## BAG7 (Rho-GTPase-activating protein BAG7), Saccharomyces cerevisiae [Q12128]

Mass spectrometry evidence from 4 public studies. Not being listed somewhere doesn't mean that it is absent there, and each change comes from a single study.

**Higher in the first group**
  Saccharomyces cerevisiae BY4741 cells | 2 h glycerol at 37°C vs glucose, wild type | quantified only in WT glycerol (n=4)

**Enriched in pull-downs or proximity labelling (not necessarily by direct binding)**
  cobalt-affinity pull-downs from UV-irradiated Saccharomyces cerevisiae W303 cells | His-Hsc82 pull-down vs untagged strain pull-down | quantified only in His-Hsc82 WT (n=3)
  cobalt-affinity pull-downs from UV-irradiated Saccharomyces cerevisiae W303 cells | His-Hsp90-Bpa pull-down vs untagged strain pull-down | quantified only in Hsp90-Bpa (n=3)

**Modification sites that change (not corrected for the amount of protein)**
  S26 phosphorylation (Q12128): Saccharomyces cerevisiae wild-type cells grown in synthetic dextrose complete medium | nitrogen starvation vs exponential growth, wild type | 6.3× lower (n=6)
  S352 phosphorylation (Q12128): Saccharomyces cerevisiae cells grown in SD medium | PKA inhibitor vs untreated, in exponential growth | 4.5× higher (n=3)